# BCL-6 corepressor (BCOR) in Homo sapiens

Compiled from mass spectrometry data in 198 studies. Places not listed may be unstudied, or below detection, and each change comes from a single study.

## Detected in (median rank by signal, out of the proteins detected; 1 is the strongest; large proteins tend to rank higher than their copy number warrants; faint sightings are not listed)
• HEK293A cells	#340 of 4400 (1 study)
• D283 Med cells	#970 of 9600 (1 study)
• testis	#470 of 2000 (1 study)
• HSMM-C3 cells	#1300 of 4100 (1 study)
• Flp-In T-REx 293 cells	#2000 of 8300 (1 study)
• KBM-7 cells	#2000 of 7500 (1 study)
• hTERT RPE-1 cells	#890 of 1300 (1 study)
• OE33 cells	#1500 of 3700 (1 study)
• NCI-H929 cells	#2300 of 8500 (1 study)
• lymph node	#1200 of 2000 (1 study)
• JJN-3 cells	#2600 of 8400 (1 study)
• THP-1 macrophages	#1800 of 4000 (2 studies, 540 to 3100)
• QH cells	#1700 of 3500 (1 study)
• RC-K8 cells	#2600 of 7800 (1 study)
• heart left ventricle	#1500 of 2500 (1 study)
• KYSE-270 cells	#2800 of 8300 (1 study)
• NALM-6 cells	#2800 of 8100 (1 study)
• embryoid bodies	#2700 of 7200 (1 study)
• U937 cells	#2400 of 5800 (2 studies, 2200 to 2700)
• MFM223 and MDA-MB-231 cells	#2700 of 6900 (1 study)
• 293T cells	#2900 of 7600 (1 study)
• 293T cells (Homo sapiens with Severe acute respiratory syndrome coronavirus 2)	#3000 of 7600 (1 study)
• MM.1S cells	#3100 of 7600 (2 studies, 2200 to 4100)
• 22Rv1 cells	#2700 of 5400 (4 studies, 1900 to 3800)
• HEK293T cells	#3000 of 6300 (24 studies, middle half 2100 to 4000)
• CD4+ T cells	#3400 of 7700 (1 study)
• OCI-Ly1 cells	#3500 of 7900 (1 study)
• MDA-MB-468 cells	#4200 of 11000 (1 study)
• HFFF-TERT fibroblasts (Homo sapiens with Human betaherpesvirus 5)	#3500 of 7800 (1 study)
• HEK293 cells	#3400 of 7100 (28 studies, middle half 2400 to 3800)
• prostate cancer cells	#4000 of 9600 (1 study)
• T-REx-293 cells	#3400 of 7100 (2 studies, 3400 to 3500)
• HaCaT cells	#3300 of 6600 (1 study)
• 1321N1 cells	#4300 of 11000 (1 study)
• HAP1 cells	#3500 of 7200 (8 studies, middle half 2400 to 4200)
• Huh7 cells (Homo sapiens with Severe acute respiratory syndrome coronavirus 2)	#3600 of 7600 (1 study)
• QBI-293 cells	#3500 of 7000 (1 study)
• SK-N-BE(2) cells	#3200 of 5600 (1 study)
• VCaP cells	#3600 of 7100 (1 study)
• OPM-2 cells	#3900 of 8100 (1 study)
• SW620 cells	#3800 of 7900 (1 study)
• SH-SY5Y cells	#4000 of 8700 (7 studies, 630 to 6300)
• MAST109 cells	#4100 of 8700 (1 study)
• foreskin fibroblasts	#3700 of 7200 (1 study)
• TT cells	#4000 of 8100 (1 study)
• KCNR cells	#4200 of 8700 (1 study)
• MCF7 cells	#4000 of 7800 (4 studies, 2000 to 5300)
• Flp-In 293 cells	#4000 of 7700 (1 study)
• T-ALL cells	#3900 of 7500 (1 study)
• HEK293 Flp-In cells	#4200 of 8400 (1 study)
• OCI-AML3 cells	#3300 of 5200 (2 studies, 2600 to 4000)
• Mast97 cells	#4300 of 8700 (1 study)
• cerebral organoids	#4100 of 7800 (1 study)
• A549-ACE2 cells	#3300 of 5100 (1 study)
• THP-1 cells	#3400 of 5400 (4 studies, 2200 to 4100)
• HT-29 cells	#3900 of 6800 (1 study)
• K562 cells	#4000 of 7100 (13 studies, middle half 3100 to 4100)
• SUM159PT cells	#4000 of 7200 (1 study)
• U2OS cells	#4200 of 8000 (1 study)
• ERα-CALUX cells	#3300 of 4700 (1 study)
• LP-1 cells	#4300 of 8100 (1 study)
• AsPC-1 cells	#4000 of 6700 (1 study)
• Jurkat cells	#4200 of 7500 (3 studies, 1700 to 4900)
• K029A cells	#3900 of 6300 (1 study)
• HaCaT cells (Homo sapiens with Human alphaherpesvirus 1)	#4000 of 6600 (1 study)
• SK-MEL-28 cells	#5300 of 11000 (1 study)
• stem cell-derived cerebral organoids	#3800 of 5600 (1 study)
• germinal vesicle oocytes	#4000 of 6000 (1 study)
• SW480 cells	#4800 of 8500 (2 studies, 3500 to 6000)
• LS180 cells	#5400 of 11000 (1 study)
• induced pluripotent stem cells	#4500 of 7700 (7 studies, 1500 to 6600)
• SK-N-BE(2) cells (Homo sapiens with Human alphaherpesvirus 3)	#3900 of 5600 (1 study)
• cancer cell lines	#4500 of 7300 (1 study)
• HPAC cells	#4100 of 6100 (1 study)
• embryonic stem cells	#5000 of 9000 (3 studies, 3200 to 5600)
• OV231 cells	#4500 of 7200 (1 study)
• MD55A3 cells	#4700 of 7700 (1 study)
• THP-1 macrophages (Homo sapiens with Vaccinia virus)	#4600 of 7200 (1 study)
• iPSC-derived neural cells	#4900 of 8300 (1 study)
• HepG2 cells	#5000 of 8200 (3 studies, 3300 to 5600)
• ARPE-19 cells	#5000 of 8300 (1 study)
• HCT116 cells	#5700 of 11000 (1 study)
• trophectoderm-like cells	#5200 of 8600 (1 study)
• OECM-1 cells	#4600 of 6700 (1 study)
• SU.86.86 cells	#5000 of 7900 (1 study)
• OVCAR-3 cells	#4800 of 7300 (1 study)
• NB1 cells	#4600 of 6700 (1 study)
• RKO cells	#4800 of 7000 (1 study)
• A375 cells	#5500 of 9000 (1 study)
• SK-MEL-147 cells	#5300 of 8000 (1 study)
• LPS141 cells	#5400 of 8200 (1 study)
• COR-L24 cells	#5500 of 8500 (1 study)
• BE(2)-C cells	#5100 of 7400 (1 study)
• medulloblastoma	#5500 of 8200 (1 study)
• BLM cells	#5300 of 7700 (1 study)
• medulloblastoma tumor	#5500 of 8300 (1 study)
• lymphoma cell lines	#5900 of 9100 (1 study)
• Huh7 cells	#6100 of 9800 (3 studies, 3700 to 6400)
• HT-1080 cells	#5700 of 8500 (2 studies, 5500 to 5900)
• NCI-H660 cells	#6200 of 9500 (1 study)
• colorectal tumor	#6500 of 10000 (1 study)

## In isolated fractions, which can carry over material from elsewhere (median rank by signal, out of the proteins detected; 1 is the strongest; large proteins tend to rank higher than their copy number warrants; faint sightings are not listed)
• HEK293 cells, chromatin	#670 of 4500 (1 study)
• HEK293F cells, nucleus	#850 of 5100 (1 study)
• Huh7 cells, nucleus	#1300 of 4200 (1 study)

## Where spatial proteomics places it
• nucleus	NCI-H1568 cells, NCI-H1975 cells, NCI-H2009 cells, NCI-H727 cells, HEK293 cells
• nucleus, including speckles	HCC827 cells, MCF7 cells, NCI-H322 cells, U251 cells

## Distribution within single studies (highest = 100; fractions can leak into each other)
• bone cancer cell lines 100, prostate cancer cell lines 100, haematopoietic and lymphoid cancer cell lines 93, endometrium cancer cell lines 67, down to thyroid cancer cells 31
• SK-BR-3 cells 100, LCC2 cells 85, HCC1569 cells 75, HCC1187 cells 62, down to HCC70 cells 49
• MDA-MB-453 cells 100, HCC2157 cells 72, HCC1599 cells 70, SUM185PE cells 69, down to MDA-MB-231 cells 56
• induced pluripotent stem cells 100, embryoid bodies 70, foreskin fibroblasts 46
• induced pluripotent stem cells 100, HT-29 cells 78, RKO cells 47
• KYSE-270 cells 100, TT cells 49, SU.86.86 cells 24, COR-L24 cells 22
• HEK293T cells 100, U2OS cells 19, RPE1 cells 19, HCT116 cells 4
• fractions of neural stem cells: nucleus 100, whole 30, cytosol 18

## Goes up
• heat shock vs control [crude chromatin fraction of human HEK293 cells]: 2.2x (n=3)
• heat shock followed by recovery vs control [crude chromatin fraction of human HEK293 cells]: 2x (n=3)
• chronic heat stress 39 °C for 1 day vs 37 °C, wild type [human HEK293T cells]: 2.6x (n=3)
• chronic heat stress 39 °C for 4 days vs 37 °C, wild type [human HEK293T cells]: 2x (n=3)
• MG132 (from 2 h after infection) vs no MG132, in vaccinia virus infection at 12 h [human HFFF-TERT fibroblasts]: 3.1x (n=3)
• elesclomol with CuCl2 vs vehicle (DMSO) [human HT-1080 fibrosarcoma cells]: 1.6x (n=3)
• 8 uM Bortezomib (4 h) vs untreated, proliferative cells [human IMR90 lung fibroblasts]: 1.7x (n=4)
• activation for 6 h vs unstimulated [human Jurkat T cells]: 2.2x (n=3)
• large cell neuroendocrine carcinoma vs adenocarcinoma [early-stage non-small cell lung cancer tumours]: 1.7x (n=10)
• long-term estrogen deprivation vs parental regular medium [human MCF7 breast cancer cells]: 1.6x (n=3)
• ALKAL2 with lorlatinib vs ALKAL2 alone, 24 h [human NB1 neuroblastoma cells]: 1.4x (n=2)

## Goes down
• PeS-9 (4 µM, 4 h) vs DMSO vehicle [human 22Rv1 prostate cancer cells]: 1.8x (n=3)
• PeS-9 (4 µM, 48 h) vs DMSO vehicle [human 22Rv1 prostate cancer cells]: 4.7x (n=3)
• EBV infection (2 days) vs uninfected [primary B cells isolated from human peripheral blood and cultured]: 1.7x (n=3)
• EBV infection (4 days) vs uninfected [primary B cells isolated from human peripheral blood and cultured]: 2.1x (n=3)
• EBV infection (7 days) vs uninfected [primary B cells isolated from human peripheral blood and cultured]: 2.2x (n=3)
• EBV infection (14 days) vs uninfected [primary B cells isolated from human peripheral blood and cultured]: 2.2x (n=3)
• EBV infection (28 days) vs uninfected [primary B cells isolated from human peripheral blood and cultured]: 2.3x (n=3)
• SARS-CoV-2 infection (24 h) vs mock [human Calu-3 cells]: 1.4x (n=3)
• cortical organoids (IDMA medium) vs undifferentiated iPSCs [10-week cortical organoids differentiated from human induced pluripotent stem cells vs human induced pluripotent stem cells (UCLiOO017-A-1 line)]: quantified only in iPSC (n=3)
• cysteine vs untreated [human cultured cells]: 1.6x (n=3)
• embryoid bodies vs iPSCs [embryoid bodies differentiated from human hi12 iPSCs vs human hi12 induced pluripotent stem cells]: 1.5x (n=3)
• embryoid body differentiation vs undifferentiated stem cells [embryoid bodies differentiated from human H9 embryonic stem cells vs human H9 embryonic stem cells]: 1.4x (n=3)
• embryoid body differentiation vs undifferentiated stem cells [embryoid bodies differentiated from human HS980 embryonic stem cells vs human HS980 embryonic stem cells]: 1.9x (n=3)
• MRPS27 knockout vs wild type [human HEK293 cells]: 1.7x (n=4)
• MRPS31 knockout vs wild type [human HEK293 cells]: 1.5x (n=4)
• BI03058451 (1 µM, 24 h) vs DMSO [human HEK293 cells]: 3.3x (n=3)
• cycloheximide (100 µg/ml, 24 h) vs DMSO [human HEK293 cells]: 3.4x (n=3)
• CC-885 (1 µM, 24 h) vs DMSO [human HEK293 cells]: 3x (n=3)
• ATP5F1B knockout vs wild type [human HEK293 cells]: 1.7x (n=3)
• hypoxia (1% O2, 1 week) vs normoxia (21% O2) [human HEK293 wild-type cells]: 1.9x (n=3)
• MLN4924 vs DMSO in cysteine-free medium [human HEK293T cells]: 1.8x (n=4)
• serum starvation (0.01% FBS, 1 day) vs complete medium [proliferative early-passage human IMR90 lung fibroblasts]: quantified only in untreated (n=3)
• hydrogen peroxide (2 h, lysed 24 h later) vs untreated [proliferative early-passage human IMR90 lung fibroblasts]: quantified only in untreated (n=3)
• induced hepatocytes vs iPSCs, both control [induced hepatocytes differentiated from human iPSCs in culture vs human induced pluripotent stem cells]: quantified only in iPSC control (n=5)
• Ngn2-induced neurons (18 days) vs hiPSCs [human hiPSC-derived Ngn2-induced neurons vs human hiPSCs]: 2.9x (n=2)
• day 1 vs day 0 of neuronal differentiation [H9 human embryonic stem cells differentiating into induced neurons by NGN2 induction]: 2.3x (n=2)
• day 2 vs day 0 of neuronal differentiation [H9 human embryonic stem cells differentiating into induced neurons by NGN2 induction]: 2.6x (n=2)
• day 4 vs day 0 of neuronal differentiation [H9 human embryonic stem cells differentiating into induced neurons by NGN2 induction]: 2.4x (n=2)
• day 6 vs day 0 of neuronal differentiation [H9 human embryonic stem cells differentiating into induced neurons by NGN2 induction]: 2.4x (n=2); this study has 3 more such comparisons
• iPSC-derived endothelial cells (day 21) vs undifferentiated iPSCs [human iPSC-derived endothelial cells vs human induced pluripotent stem cells]: 6.8x (n=3)
• day 17 of differentiation vs day 0 [human induced pluripotent stem cells differentiated into keratinocytes in culture]: 1.7x (n=5)
• day 3 of neuronal differentiation vs undifferentiated iPSCs [human KOLF2.1J iPSCs differentiated into neurons in culture]: 2.4x (n=5)
• day 7 of neuronal differentiation vs undifferentiated iPSCs [human KOLF2.1J iPSCs differentiated into neurons in culture]: 4.4x (n=5)
• day 10 of neuronal differentiation vs undifferentiated iPSCs [human KOLF2.1J iPSCs differentiated into neurons in culture]: 5.3x (n=5)
• day 14 of neuronal differentiation vs undifferentiated iPSCs [human KOLF2.1J iPSCs differentiated into neurons in culture]: 6.7x (n=5)
• day 21 of neuronal differentiation vs undifferentiated iPSCs [human KOLF2.1J iPSCs differentiated into neurons in culture]: 6.6x (n=5)
• day 5 vs day 0 of doxycycline-induced NGN3 differentiation [human NGN3-inducible iPSC-derived neurons (NGN3m line) differentiated in culture]: quantified only in Day 0 (n=3)
• day 5 vs day 3 of doxycycline-induced NGN3 differentiation [human NGN3-inducible iPSC-derived neurons (NGN3m line) differentiated in culture]: quantified only in Day 3 (n=3)
• day 11 of differentiation vs day 0 iPSCs [human Ff-I01 iPSCs differentiated into hepatocyte-like cells in 2D culture]: 1.8x (n=3)
• day 13 of differentiation vs day 0 iPSCs [human Ff-I01 iPSCs differentiated into hepatocyte-like cells in 2D culture]: 2.4x (n=3)
• day 17 of differentiation vs day 0 iPSCs [human Ff-I01 iPSCs differentiated into hepatocyte-like cells in 2D culture]: 3.5x (n=2)
• day 21 of differentiation vs day 0 iPSCs [human Ff-I01 iPSCs differentiated into hepatocyte-like cells in 2D culture]: 2.9x (n=3)
• pitavastatin (24 h) vs DMSO, in BRAF-inhibitor resistant cells [human K029A melanoma cells]: 1.3x (n=3)
• heat shock (1 h recovery) vs mock shock [NP-40-soluble proteins of human K562 cells]: 1.8x (n=3)
• E14 (1 µM, 18 h) vs DMSO [human MM.1S multiple myeloma cells]: 2.4x (n=4)
• compound T (48 h) vs DMSO [human NCI-H660 cells]: 1.5x (n=3)
• doxycycline-induced CDS2 knockout vs DMSO vehicle [human OMM2.5 uveal melanoma cells expressing Cas9 with a doxycycline-inducible CDS2 sgRNA]: 1.6x (n=3)
• RMC-7977 (168 h) vs DMSO [human PANC-1 pancreatic cancer cells]: 2x (n=3)
• 500 nM brequinar (7 days) vs DMSO [human PaTu-8902 pancreatic cancer cells]: 1.5x (n=3)
• 5 uM brequinar (7 days) vs DMSO [human PaTu-8902 pancreatic cancer cells]: 1.5x (n=3)
• β-boswellic acid (50 µM, 48 h) vs untreated [human PC-3 prostate cancer cells]: 1.6x (n=3)
• differentiated vs undifferentiated, wild type [human SH-SY5Y neuroblastoma cells]: quantified only in Undiff WT (n=3)
• differentiation for 10 days vs undifferentiated, wild type [human SH-SY5Y neuroblastoma cells]: 2.8x (n=3)
• 10-fold excess cysteine vs complete medium (24 h) [human SKBR3 cells]: 1.7x (n=3)
• VZV infection (48 h) vs uninfected [human SK-N-BE2 neuroblastoma cells]: 1.8x (n=12)
• 4 days vs 0 min of differentiation [human pluripotent stem cells differentiating into cerebral organoids]: 1.6x (n=4)
• 8 days vs 0 min of differentiation [human pluripotent stem cells differentiating into cerebral organoids]: 1.7x (n=4)
• acidic pH 6.4 vs pH 7.4, both in hypoxia [human SW1222 colorectal cancer cells]: 1.7x (n=3)
• 40 nM bis-HTE-dd-cGAMP for 18 h vs untreated [human THP-1 monocytic cells]: 1.6x (n=4)
• MVA infection (4 h) vs mock-infected (4 h) [PMA-differentiated human THP-1 macrophages]: 2x (n=2)
• MVA infection (12 h) vs mock-infected (12 h) [PMA-differentiated human THP-1 macrophages]: 2.8x (n=2)
• MVA infection with cytosine arabinoside (12 h) vs mock-infected (12 h) [PMA-differentiated human THP-1 macrophages]: 2.8x (n=2)
• heat-inactivated MVA (12 h) vs mock-infected (12 h) [PMA-differentiated human THP-1 macrophages]: 1.4x (n=2)
• DON plus prostratin vs untreated [human U1 promonocytic cells latently infected with HIV-1]: 1.5x (n=3)
• DON vs untreated [human U937 promonocytic cells]: 1.7x (n=3)
• DON plus prostratin vs untreated [human U937 promonocytic cells]: 1.9x (n=3)

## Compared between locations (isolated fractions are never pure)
• nucleus vs cytosol, resting cells [Homo sapiens CD4+ T cells]: 3.4x higher (n=3)
• fibroblasts vs iPSCs [Homo sapiens]: 2.1x lower (n=3)
• nuclear fraction vs cytoplasmic fraction [Homo sapiens HEK293F cells]: quantified only in nucleus input (n=4)
• hiPS cells vs HEK293 cells, both carrying inducible KRAB-dCas9 [Homo sapiens]: 9.2x lower (n=3)
• nucleus vs whole cell input [human neural stem cells]: 3.4x higher (n=4)
• nucleus vs cytosol [human neural stem cells]: 5.7x higher (n=4)
• PC3 vs 22RV1 cells, both vehicle controls in full medium [Homo sapiens]: 3.3x lower (n=2)
• RKO cells vs iPSCs [Homo sapiens]: 2.1x lower (n=3)

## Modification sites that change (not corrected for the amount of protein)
• K1060 acetylation (Q6W2J9): MS-275 (3 µM, 6 h) vs untreated [human HAP1 cells]: 1.7x higher (n=3)
• K1060 acetylation (Q6W2J9): MS-275 (3 µM, 24 h) vs untreated [human HAP1 cells]: 1.7x higher (n=3)
• K1304 acetylation (Q6W2J9): HDAC3 knockout with catalytically inactive HDAC3 vs wild type [human HAP1 cells]: 1.5x lower (n=3)
• K392 acetylation (Q6W2J9): MS-275 (3 µM, 6 h) vs untreated [human HAP1 cells]: 1.7x higher (n=3)
• K392 acetylation (Q6W2J9): MS-275 (3 µM, 24 h) vs untreated [human HAP1 cells]: 1.6x higher (n=3)
• K615 acetylation (Q6W2J9): MS-275 (3 µM, 6 h) vs untreated [human HAP1 cells]: 1.6x higher (n=3)
• K615 acetylation (Q6W2J9): MS-275 (3 µM, 24 h) vs untreated [human HAP1 cells]: 2x higher (n=3)
• K802 acetylation (Q6W2J9): KANSL2 knockout vs wild type [human JJN3 multiple myeloma cells]: 1.8x higher (n=4)
• S1139 phosphorylation (Q6W2J9): 8 days vs 0 min of differentiation [human pluripotent stem cells differentiating into cerebral organoids]: 1.6x lower (n=4)
• S1139 phosphorylation (Q6W2J9): LB-100 (4 µM, 12 h) vs untreated [human SW-480 colorectal adenocarcinoma cells]: 1.8x lower (n=4)
• S1166 phosphorylation (Q6W2J9): 30 min anti-IgM stimulation vs unstimulated, both with DMSO solvent [human BL-2 Burkitt lymphoma cells]: 2.7x higher (n=2)
• S1166 phosphorylation (Q6W2J9): activation for 15 min vs unstimulated [human Jurkat T cells]: 2x higher (n=3)
• S1290 phosphorylation (Q6W2J9): vvDD-IL2 vaccinia virus infection vs mock [human PANC-1 pancreatic carcinoma cells]: 1.7x lower (n=4)
• S1405 phosphorylation (Q6W2J9): 30 min anti-IgM stimulation vs unstimulated, both with DMSO solvent [human BL-2 Burkitt lymphoma cells]: 1.3x lower (n=2)
• S1405 phosphorylation (Q6W2J9): vvDD-IL2 vaccinia virus infection vs mock [human PANC-1 pancreatic carcinoma cells]: 1.6x lower (n=4)
• S1405 phosphorylation (Q6W2J9): copanlisib plus subasumstat (24 h) vs vehicle control (24 h) [human pancreatic ductal adenocarcinoma cells]: 2.6x lower (n=3)
• S1410 phosphorylation (Q6W2J9): MRTX1257 (24 h) vs DMSO [human MIA PaCa-2 pancreatic cancer cells]: 2x lower (n=4)
• S1410 phosphorylation (Q6W2J9): vvDD-IL2 vaccinia virus infection vs mock [human PANC-1 pancreatic carcinoma cells]: 1.7x lower (n=4)
• S1410 phosphorylation (Q6W2J9): copanlisib (24 h) vs vehicle control (24 h) [human pancreatic ductal adenocarcinoma cells]: 2.1x lower (n=3)
• S1410 phosphorylation (Q6W2J9): copanlisib plus subasumstat (24 h) vs vehicle control (24 h) [human pancreatic ductal adenocarcinoma cells]: 2x lower (n=3)
• S1410 phosphorylation (Q6W2J9): 4 days vs 0 min of differentiation [human pluripotent stem cells differentiating into cerebral organoids]: 1.7x lower (n=4)
• S177 phosphorylation (Q6W2J9): 4 days vs 0 min of differentiation [human pluripotent stem cells differentiating into cerebral organoids]: 2.2x lower (n=4)
• S177 phosphorylation (Q6W2J9): 8 days vs 0 min of differentiation [human pluripotent stem cells differentiating into cerebral organoids]: 1.5x lower (n=4)
• S336 phosphorylation (Q6W2J9): 10% serum (10 min) vs untreated [human ML-1 cells]: 1.9x higher (n=4)
• S367 phosphorylation (Q6W2J9): 30 min anti-IgM stimulation vs unstimulated, both with DMSO solvent [human BL-2 Burkitt lymphoma cells]: 1.9x lower (n=2)
• S367 phosphorylation (Q6W2J9): 10% serum (10 min) vs untreated [human HaCaT cells]: 6.5x lower (n=4)
• S367 phosphorylation (Q6W2J9): 4 days vs 0 min of differentiation [human pluripotent stem cells differentiating into cerebral organoids]: 2.7x lower (n=4)
• S367 phosphorylation (Q6W2J9): 8 days vs 0 min of differentiation [human pluripotent stem cells differentiating into cerebral organoids]: 2.2x lower (n=4)
• S423 phosphorylation (Q6W2J9): vvDD-IL2 vaccinia virus infection vs mock [human PANC-1 pancreatic carcinoma cells]: 1.4x lower (n=4)
• S423 phosphorylation (Q6W2J9): 4 days vs 0 min of differentiation [human pluripotent stem cells differentiating into cerebral organoids]: 1.7x lower (n=4)
• S423 phosphorylation (Q6W2J9): 8 days vs 0 min of differentiation [human pluripotent stem cells differentiating into cerebral organoids]: 1.9x lower (n=4)
• S423 phosphorylation (Q6W2J9): LB-100 (4 µM, 12 h) vs untreated [human SW-480 colorectal adenocarcinoma cells]: 1.9x lower (n=4)
• S488 phosphorylation (Q6W2J9): 30 min anti-IgM stimulation vs unstimulated, both with DMSO solvent [human BL-2 Burkitt lymphoma cells]: 1.5x higher (n=2)
• S571 phosphorylation (Q6W2J9): SARS-CoV-2 infection (24 h) vs mock [human A549-ACE2 cells]: 11x lower (n=3)
• S571 phosphorylation (Q6W2J9): vvDD-IL2 vaccinia virus infection vs mock [human PANC-1 pancreatic carcinoma cells]: 1.4x lower (n=4)
• S669 phosphorylation (Q6W2J9): 10% serum (10 min) vs untreated [human DLD-1 cells]: 3.1x higher (n=4)